**Eef1akmt2, EEF1A lysine methyltransferase 2 in Mus musculus [Q9D853]**

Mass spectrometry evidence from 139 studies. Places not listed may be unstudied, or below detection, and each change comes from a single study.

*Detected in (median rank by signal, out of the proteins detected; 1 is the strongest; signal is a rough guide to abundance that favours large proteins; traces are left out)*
- T-cell blasts: #1300 of 4100 (1 study)
- lymph node T cells: #2100 of 7000 (1 study)
- MIN6 cells: #2300 of 8300 (1 study)
- reticulocytes: #1400 of 2500 (1 study)
- spinal cord stem cell cultures: #2200 of 4900 (1 study)
- neural retina: #2700 of 6200 (2 studies, 2500 to 2900)
- cytotoxic T cells: #2800 of 6800 (2 studies, 2600 to 3100)
- nucleus pulposus: #2300 of 4300 (1 study)
- neural progenitor cells: #2900 of 6300 (1 study)
- inhibitory forebrain neurons: #2200 of 3800 (1 study)
- cortex: #3100 of 6700 (1 study)
- heart: #3000 of 5900 (1 study)
- pancreatic islets: #3400 of 7200 (4 studies, 3300 to 4700)
- γδT17 cells: #3100 of 6100 (1 study)
- hippocampus: #3300 of 6600 (9 studies, middle half 2900 to 3900)
- embryonic cerebral cortex: #3200 of 6200 (2 studies, 2700 to 3600)
- midbrain: #2900 of 5100 (1 study)
- cortical astrocytes: #3300 of 6500 (1 study)
- B cells: #3500 of 7200 (2 studies, 2700 to 4300)
- N9 microglia: #3300 of 6300 (1 study)
- CD4+ T cells: #3300 of 6100 (5 studies, 3000 to 4400)
- retina: #3300 of 6100 (5 studies, 2400 to 4100)
- activated splenocytes: #3000 of 5000 (1 study)
- lung fibroblasts: #3700 of 7100 (1 study)
- ovary: #3900 of 7900 (1 study)
- Hepa 1-6 cells: #3900 of 7800 (1 study)
- embryo head: #4000 of 7400 (1 study)
- prefrontal cortex: #3700 of 6400 (1 study)
- podocytes: #4000 of 7400 (1 study)
- T cells: #3900 of 6800 (2 studies)
- posterior presomitic mesoderm: #4000 of 7400 (1 study)
- Th2 cells: #4000 of 7200 (1 study)
- pancreatic cancer organoids: #3400 of 5100 (1 study)
- pancreatic epithelial cells: #3500 of 5400 (1 study)
- astrocytes: #3900 of 6800 (2 studies, 3700 to 4200)
- calvarial osteoblasts: #3300 of 4800 (1 study)
- lung: #4700 of 9400 (2 studies, 3600 to 5900)
- somites: #4200 of 7500 (1 study)
- round spermatids: #4100 of 7000 (1 study)
- anterior presomitic mesoderm: #4300 of 7500 (1 study)
- tenocytes: #3900 of 6200 (1 study)
- hepatoma cells: #4600 of 8600 (1 study)
- small cell lung cancer cells: #3800 of 5700 (1 study)
- peritoneal macrophages: #4100 of 6800 (1 study)
- neuroblastoma tumor: #4500 of 8200 (2 studies, 4000 to 5100)
- brain: #4200 of 6900 (9 studies, middle half 3300 to 5800)
- B16-F10 cells: #4300 of 7400 (1 study)
- striatum: #4300 of 7200 (4 studies, 2500 to 4800)
- embryonic fibroblasts: #4600 of 8000 (6 studies, 3100 to 5400)
- cultured microglia: #4300 of 7000 (1 study)
- blood progenitor cells: #4700 of 8300 (1 study)
- kidney glomerulus: #4900 of 8800 (1 study)
- NSC-34 cells: #4100 of 6300 (1 study)
- spermatocytes: #4300 of 7000 (1 study)
- CD8+ T cells: #4600 of 7700 (5 studies, 3400 to 5100)
- BV-2 cells: #4700 of 8100 (1 study)
- paw skin: #4400 of 6900 (2 studies, 3800 to 5000)
- Th17 cells: #4100 of 6000 (1 study)
- cerebellum: #4100 of 6000 (3 studies, 3000 to 4200)
- primary neurons: #5100 of 9200 (1 study)
- cerebral cortex: #4400 of 6900 (4 studies, 4100 to 5300)
- activated B cells: #4800 of 7800 (2 studies)
- kidney: #4700 of 7400 (5 studies, 2000 to 6900)
- subcutaneous white adipose tissue: #4600 of 6900 (2 studies, 3800 to 5300)
- liver: #4300 of 6200 (1 study)
- glomeruli: #5500 of 9700 (1 study)
- fibroblasts: #5000 of 7900 (1 study)
- colon epithelial cells: #4900 of 7700 (1 study)
- hematopoietic progenitor cells: #4600 of 6600 (1 study)
- colon: #5500 of 9400 (2 studies, 4800 to 6100)
- pancreatic cancer cells: #4800 of 7100 (1 study)
- microglia: #4700 of 7000 (5 studies, 3900 to 5100)
- spinal cord macrophages: #5200 of 8400 (1 study)
- spleen: #5200 of 8300 (3 studies, 5100 to 6100)
- ML-1 cells: #4800 of 7000 (1 study)
- testis: #5400 of 8600 (3 studies, 4700 to 5900)
- thalamus: #5600 of 8800 (1 study)
- forebrain: #5200 of 7600 (1 study)
- spermatogonia: #5100 of 7300 (1 study)
- bone marrow-derived macrophages: #5300 of 7800 (1 study)
- thoracic aorta: #5400 of 7900 (1 study)
- IMG microglial cells: #5600 of 8100 (1 study)
- subcutaneous adipose tissue: #6000 of 8700 (1 study)

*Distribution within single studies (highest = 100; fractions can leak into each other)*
- dorsal spinal cord 100, paw skin 75, dorsal root ganglion 74, sciatic nerve 31
- fractions of neural stem cells: cytosol 100, whole 54, nucleus 9

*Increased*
- splenic CD23+ B cells from mice, purified and stimulated in vitro | TLR9 ligand added vs none, in wild-type B cells stimulated with anti-IgM and anti-CD40 | 1.4× (n=4)
- splenic CD23+ B cells from mice, purified and stimulated in vitro | TLR9 ligand added vs none, in Rock1 knockout B cells stimulated with anti-IgM and anti-CD40 | 1.5× (n=4)
- mouse C3H10T1/2 cells | Acly shRNA knockdown vs control | 1.6× (n=3)
- cytoplasmic fraction of livers from 3-month-old C57BL/6 mice | hepatocyte-specific Atg7 knockout vs control | 5.4×
- quiescent primary lung fibroblasts from mice, grown to confluence in culture | 32 °C vs 37 °C, both in 350 mOsm/l medium | 1.4× (n=2)
- sorted male germ cells from mouse testis | zygotene vs leptotene spermatocytes | 2× (n=3)

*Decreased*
- whole aorta of Srf-floxed mice treated with tamoxifen | smooth muscle Srf knockout vs Cre-negative control | 1.9× (n=6)
- brain of C57BL/6J mice | 4 weeks vs 1 week of age | 1.8× (n=9)
- primary CD4+ T cells from mice transduced with an empty vector | CD3/CD28 activation for 48 h vs non-stimulated, empty vector | 1.9× (n=4)
- EpCAM+ colonic epithelial cells sorted from distal colon of C57BL/6 mice | wild-type C. rodentium-attached cells (6 dpi) vs uninfected | 2.3× (n=3)
- EpCAM+ colonic epithelial cells sorted from distal colon of C57BL/6 mice | CRM12 C. rodentium-attached cells (6 dpi) vs uninfected | 2.1× (n=3)
- mouse embryonic fibroblasts and early iPSC colonies during reprogramming with Yamanaka factors | CYLD-deficient vs wild-type, day 4 of reprogramming | 1.8× (n=3)
- intestinal epithelial cells isolated from the colon of mice | wild-type Citrobacter rodentium infection vs uninfected | 1.5× (n=2)
- kidney of C57BL/6J mice | 4 weeks vs 1 week of age | 1.8× (n=10)
- oocytes isolated from mouse ovaries | postnatal day 5 vs day 2 | 4.3× (n=6)

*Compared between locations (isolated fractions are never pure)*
- mouse neural stem cells | nucleus vs whole cell input | 4.8× lower (n=4)
- mouse neural stem cells | nucleus vs cytosol | 8.8× lower (n=4)
- Mus musculus T-cell blasts | TIS vs parental cell lysate | 5.9× lower (n=3)
- Mus musculus T-cell blasts | exosomes vs parental cell lysate | 2.2× lower (n=3)

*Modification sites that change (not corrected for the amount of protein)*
- S239 phosphorylation (Q9D853): hippocampus of adult male C57BL/6N mice | pilocarpine-induced status epilepticus vs mock treatment, both 24 h after, diazepam given to both | 1.3× higher (n=4)